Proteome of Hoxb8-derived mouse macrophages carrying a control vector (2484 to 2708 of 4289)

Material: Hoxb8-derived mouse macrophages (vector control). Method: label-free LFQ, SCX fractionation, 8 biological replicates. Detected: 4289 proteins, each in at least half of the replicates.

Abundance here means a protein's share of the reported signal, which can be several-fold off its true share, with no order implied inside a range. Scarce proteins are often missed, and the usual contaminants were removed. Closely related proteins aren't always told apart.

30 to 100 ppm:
ATP-binding cassette sub-family F member 3 (Abcf3); Acyl-CoA dehydrogenase family member 10 (Acad10); Actin-related protein 10 (Actr10); Disintegrin and metalloproteinase domain-containing protein 9 (Adam9); ArfGAP with dual PH domains 1 (Adap1); AFG1-like ATPase (Afg1l); Arf-GAP domain and FG repeat-containing protein 2 (Agfg2); Protein argonaute-2 (Ago2); A-kinase anchor protein 8 (Akap8); Aflatoxin B1 aldehyde reductase member 2 (Akr7a2); Alpha-aminoadipic semialdehyde dehydrogenase (Aldh7a1); Alpha-1,3/1,6-mannosyltransferase ALG2 (Alg2); Anoctamin-6 (Ano6); Anthrax toxin receptor 2 (Antxr2); DCC-interacting protein 13-alpha (Appl1); DCC-interacting protein 13-beta (Appl2); Serine/threonine-protein kinase A-Raf (Araf); Rho GTPase-activating protein 22 (Arhgap22); ADP-ribosylation factor-like protein 6-interacting protein 1 (Arl6ip1); Arginyl-tRNA--protein transferase 1 (Ate1); Renin receptor (Atp6ap2); Beta-1,4-galactosyltransferase 1 (B4galt1); Large proline-rich protein BAG6 (Bag6); BAR/IMD domain-containing adapter protein 2 (Baiap2); BRCA2 and CDKN1A-interacting protein (Bccip); Bcl-2-like protein 13 (Bcl2l13).
Protein BUD31 homolog (Bud31); Complement C1q subcomponent subunit B (C1qb); E3 ubiquitin-protein ligase CBL (Cbl); Coiled-coil domain-containing protein 134 (Ccdc134); CD2-associated protein (Cd2ap); CD99 antigen (Cd99); Chitinase domain-containing protein 1 (Chid1); Charged multivesicular body protein 2b (Chmp2b); Charged multivesicular body protein 6 (Chmp6); Probable cytosolic iron-sulfur protein assembly protein CIAO1 (Ciao1); Chloride channel CLIC-like protein 1 (Clcc1); Methylosome subunit pICln (Clns1a); COX assembly mitochondrial protein homolog (Cmc1); Cytochrome c oxidase assembly factor 3 homolog, mitochondrial (Coa3); Bifunctional coenzyme A synthase (Coasy); Conserved oligomeric Golgi complex subunit 7 (Cog7); Collectin-12 (Colec12); COMM domain-containing protein 1 (Commd1); COMM domain-containing protein 2 (Commd2); COMM domain-containing protein 7 (Commd7); Quinone oxidoreductase-like protein 1 (Cryzl1); 2010005H15Rik protein (Csta2); Di-N-acetylchitobiase (Ctbs); Lanosterol 14-alpha demethylase (Cyp51a1); Uncharacterized protein C6orf47 homolog (D17h6s53e); L-xylulose reductase (Dcxr).
Dehydrogenase/reductase SDR family member 4 (Dhrs4); Diablo IAP-binding mitochondrial protein (Diablo); Ethylmalonyl-CoA decarboxylase (Echdc1); EF-hand calcium binding domain 3 (Efcab3); Translation initiation factor eIF2B subunit beta (Eif2b2); Translation initiation factor eIF2B subunit delta (Eif2b4); ER membrane protein complex subunit 4 (Emc4); Endoplasmic reticulum-Golgi intermediate compartment protein 1 (Ergic1); ERI1 exoribonuclease 3 (Eri3); Protein EVI2A (Evi2a); Exocyst complex component 5 (Exoc5); Exosome complex exonuclease RRP42 (Exosc7); Protein FAM162A (Fam162a); Protein FAM50A (Fam50a); High affinity immunoglobulin gamma Fc receptor I (Fcgr1); Fc receptor, IgG, low affinity III (Fcgr3); FYVE, RhoGEF and PH domain-containing protein 3 (Fgd3); FH1/FH2 domain-containing protein 1 (Fhod1); Fibronectin type III domain-containing protein 3B (Fndc3b); FYVE and coiled-coil domain-containing protein 1 (Fyco1); Transcriptional repressor p66 alpha (Gatad2a); Glutaryl-CoA dehydrogenase, mitochondrial (Gcdh); ADP-ribosylation factor-binding protein GGA2 (Gga2); GDP-mannose 4,6 dehydratase (Gmds); Mannose-1-phosphate guanylyltransferase regulatory subunit alpha (Gmppa); GMP reductase 1 (Gmpr).
Guanine nucleotide-binding protein G(I)/G(S)/G(O) subunit gamma-10 (Gng10); Guanine nucleotide-binding protein-like 3 (Gnl3); Glucosamine 6-phosphate N-acetyltransferase (Gnpnat1); Golgi phosphoprotein 3-like (Golph3l); Golgi SNAP receptor complex member 2 (Gosr2); Gephyrin (Gphn); Glutathione synthetase (Gss); Histidine--tRNA ligase, mitochondrial (Hars2); Histone deacetylase 2 (Hdac2); Heme-binding protein 1 (Hebp1); Heat shock-related 70 kDa protein 2 (Hspa2); Interferon-induced 35 kDa protein homolog (Ifi35); Insulin-like growth factor 1 (Igf1); Protein IMPACT (Impact); Interferon regulatory factor 3 (Irf3); Ubiquitin-like protein ISG15 (Isg15); Integrin alpha-5 (Itga5); Kinesin-like protein KIF3B (Kif3b); Importin subunit alpha-5 (Kpna1); Importin subunit alpha-1 (Kpna2); KRR1 small subunit processome component homolog (Krr1); Leucine-rich repeat and calponin homology domain-containing protein 4 (Lrch4); Leucine-rich repeat-containing protein 47 (Lrrc47); Protein LSM12 (Lsm12); U6 snRNA-associated Sm-like protein LSm5 (Lsm5); MARCKS-related protein (Marcksl1).
Protein MIX23 (Mix23); Molybdenum cofactor sulfurase (Mocos); MORC family CW-type zinc finger protein 3 (Morc3); Double-strand break repair protein MRE11 (Mre11); Large ribosomal subunit protein bL33m (Mrpl33); Large ribosomal subunit protein mL40 (Mrpl40); Small ribosomal subunit protein uS9m (Mrps9); mRNA turnover protein 4 homolog (Mrto4); DNA mismatch repair protein Msh6 (Msh6); Methylsterol monooxygenase 1 (Msmo1); Unconventional myosin-IXa (Myo9a); N-alpha-acetyltransferase 35, NatC auxiliary subunit (Naa35); Nuclear autoantigenic sperm protein (Nasp); Neurobeachin-like protein 2 (Nbeal2); Nuclear cap-binding protein subunit 1 (Ncbp1); Neudesin (Nenf); 60S ribosome subunit biogenesis protein NIP7 homolog (Nip7); NF-kappa-B inhibitor-interacting Ras-like protein 2 (Nkiras2); NLR family member X1 (Nlrx1); Cancer-related nucleoside-triphosphatase homolog (Ntpcr); Cytosolic Fe-S cluster assembly factor NUBP1 (Nubp1); Nuclear pore complex protein Nup153 (Nup153); Nuclear pore complex protein Nup214 (Nup214); Nuclear pore complex protein Nup54 (Nup54); Oxysterol-binding protein-related protein 1 (Osbpl1a); Inactive ubiquitin thioesterase OTULINL (Otulinl).
3-oxoacyl-[acyl-carrier-protein] synthase, mitochondrial (Oxsm); P2X purinoceptor 7 (P2rx7); Polyadenylate-binding protein 2 (Pabpn1); Polyadenylate-binding protein-interacting protein 1 (Paip1); Bifunctional 3'-phosphoadenosine 5'-phosphosulfate synthase 1 (Papss1); Protein mono-ADP-ribosyltransferase PARP4 (Parp4); 2',5'-phosphodiesterase 12 (Pde12); ATP-dependent 6-phosphofructokinase, muscle type (Pfkm); Phosphatidylinositol 3-kinase catalytic subunit type 3 (Pik3c3); Peptidyl-prolyl cis-trans isomerase NIMA-interacting 4 (Pin4); Pleckstrin homology domain-containing family F member 2 (Plekhf2); Bifunctional polynucleotide phosphatase/kinase (Pnkp); DNA polymerase alpha subunit B (Pola2); Polymerase delta-interacting protein 3 (Poldip3); Peptidyl-prolyl cis-trans isomerase G (Ppig); Protein phosphatase 1F (Ppm1f); Serine/threonine-protein phosphatase PP1-gamma catalytic subunit (Ppp1cc); Serine/threonine-protein phosphatase 2A 65 kDa regulatory subunit A beta isoform (Ppp2r1b); Serine/threonine-protein phosphatase 2A 56 kDa regulatory subunit alpha isoform (Ppp2r5a); Protein kinase C beta type (Prkcb); Protein arginine N-methyltransferase 5 (Prmt5); Serine/threonine-protein kinase PRP4 homolog (Prp4k); Protein PRRC2A (Prrc2a); 26S proteasome non-ATPase regulatory subunit 5 (Psmd5); Pumilio homolog 2 (Pum2); UPF0235 protein C15orf40 homolog (Q9CRC3).
Geranylgeranyl transferase type-2 subunit alpha (Rabggta); Ankycorbin (Rai14); Ras GTPase-activating protein 4 (Rasa4); Ras association domain-containing protein 4 (Rassf4); RNA-binding protein 26 (Rbm26); CapZ-interacting protein (Rcsd1); Telomere-associated protein RIF1 (Rif1); Ribonuclease H2 subunit B (Rnaseh2b); Replication protein A 70 kDa DNA-binding subunit (Rpa1); Ras-related protein R-Ras (Rras); RRP12-like protein (Rrp12); RUN and FYVE domain-containing protein 2 (Rufy2); SCY1-like protein 2 (Scyl2); Methanethiol oxidase (Selenbp1/Selenbp2); R86 (Serpinb9b); Heparan N-sulfatase (Sgsh); SH3 domain-binding protein 2 (Sh3bp2); Sialate O-acetylesterase (Siae); Paired amphipathic helix protein Sin3a (Sin3a); Mitochondrial carnitine/acylcarnitine carrier protein (Slc25a20); Sodium/hydrogen exchanger 9 (Slc9a9); Mothers against decapentaplegic homolog 2 (Smad2); Structural maintenance of chromosomes protein 2 (Smc2); Survival of motor neuron-related-splicing factor 30 (Smndc1); Serine/arginine-rich splicing factor 10 (Srsf10); Serine/threonine-protein kinase 3 (Stk3).
E3 ubiquitin-protein ligase CHIP (Stub1); Syntaxin-6 (Stx6); Supervillin (Svil); Synaptojanin-2-binding protein (Synj2bp); Transforming acidic coiled-coil-containing protein 1 (Tacc1); TAF15 RNA polymerase II, TATA box binding protein (TBP)-associated factor (Taf15); TBC1 domain family member 22A (Tbc1d22a); Tubulin-specific chaperone E (Tbce); Thimet oligopeptidase (Thop1); Mitochondrial import inner membrane translocase subunit Tim8 B (Timm8b); Transmembrane 9 superfamily member 4 (Tm9sf4); Cell cycle control protein 50A (Tmem30a); Transmembrane protein 87A (Tmem87a); Thioredoxin-related transmembrane protein 2 (Tmx2); DNA topoisomerase 2-alpha (Top2a); TNF receptor-associated factor 3 (Traf3); Trafficking protein particle complex subunit 11 (Trappc11); Trafficking protein particle complex subunit 3 (Trappc3); Trafficking protein particle complex subunit 4 (Trappc4); Activating signal cointegrator 1 (Trip4); tRNA (uracil-5-)-methyltransferase homolog A (Trmt2a); TYRO protein tyrosine kinase-binding protein (Tyrobp); Ubiquitin-protein ligase E3A (Ube3a); Uridine-cytidine kinase-like 1 (Uckl1); E3 ubiquitin-protein ligase UHRF1 (Uhrf1); Ubiquinol-cytochrome c reductase complex assembly factor 2 (Uqcc2).
U3 small nucleolar RNA-associated protein 14 homolog A (Utp14a); Guanine nucleotide exchange factor VAV3 (Vav3); Vacuolar protein sorting-associated protein 33B (Vps33b); Vacuolar protein sorting-associated protein 37C (Vps37c); Serine/threonine-protein kinase VRK2 (Vrk2); WD repeat and FYVE domain-containing protein 2 (Wdfy2); YTH domain-containing family protein 1 (Ythdf1); Zinc finger and BTB domain-containing protein 7A (Zbtb7a); Zinc finger FYVE domain-containing protein 16 (Zfyve16); Cytoplasmic 60S subunit biogenesis factor ZNF622 (Znf622); Zinc finger protein 706 (Znf706); Protein ZNRD2 (Znrd2).

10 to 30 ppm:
Cystatin-F (Cst7); Echinoderm microtubule-associated protein-like 4 (Eml4); Probable E3 ubiquitin-protein ligase HERC4 (Herc4); 5'-nucleotidase domain-containing protein 1 (Nt5dc1); RNA 3'-terminal phosphate cyclase (RtcA).